# DG 35:2

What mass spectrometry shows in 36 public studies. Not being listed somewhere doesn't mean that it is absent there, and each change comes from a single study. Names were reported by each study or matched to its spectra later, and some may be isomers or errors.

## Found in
blood plasma (Homo sapiens) | 8 studies
blood serum (Homo sapiens) | 4 studies
sciatic nerve (Mus musculus) | 3 studies
liver (Mus musculus) | 3 studies
Huh-7 Lok cells (Homo sapiens) | 2 studies
subcutaneous adipose tissue (Homo sapiens) | 2 studies
kidney (Mus musculus) | 2 studies
blood plasma (Mus musculus) | 2 studies
skeletal muscle (Mus musculus) | 2 studies
eggs (Aedes albopictus) | 1 study
Huh7 cells (Homo sapiens) | 1 study
skeletal muscle (Homo sapiens) | 1 study
muscle (Homo sapiens) | 1 study
liver (Homo sapiens) | 1 study
visceral adipose tissue (Homo sapiens) | 1 study
prostate (Homo sapiens) | 1 study
retina (Mus musculus) | 1 study
dorsal root ganglion (Mus musculus) | 1 study
macrophages (Mus musculus) | 1 study
epididymal adipose tissue (Mus musculus) | 1 study
cecum (Mus musculus) | 1 study
cecum (Mus musculus with Bacteroides thetaiotaomicron) | 1 study
inguinal adipose tissue (Mus musculus) | 1 study
perigonadal adipose tissue (Mus musculus) | 1 study
feces (Mus musculus) | 1 study
blood plasma (Rattus norvegicus) | 1 study
supraspinatus muscle (Rattus norvegicus) | 1 study
distal colon (Rattus norvegicus) | 1 study
colon (Rattus norvegicus) | 1 study
intestinal neoplasm (Rattus norvegicus) | 1 study
liver (Rattus norvegicus) | 1 study
feces (microbial community with Homo sapiens) | 1 study

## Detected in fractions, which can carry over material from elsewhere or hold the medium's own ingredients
cultured cells, culture medium (Veillonella parvula) | 1 study

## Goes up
db/db diabetic vs db/m control [blood plasma of mice]: 3x (n=5)
lactate plus nitrate vs lactate alone [Veillonella parvula cells grown anaerobically in SK medium]: 1.5x (n=3)
high-fat diet vs control diet, at 24 weeks [dorsal root ganglia of male C57BL/6 mice]: 2.2x (n=10)
db/db diabetic vs db/m control [sciatic nerve of mice]: 1.9x (n=10)

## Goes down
high-fat diet vs control diet, at 16 weeks [blood plasma of male C57BL/6 mice]: 2.9x (n=10)
lactate plus nitrate vs nitrate alone [Veillonella parvula cells grown anaerobically in SK medium]: 2.5x (n=3)
aged (112 weeks) vs young (8 weeks) [liver of male C57BL/6J mice]: 1.6x (n=5)
serine/glycine-free high fat diet vs high fat diet, both with vehicle [liver of adult male C57BL/6J mice]: 2.4x (n=12)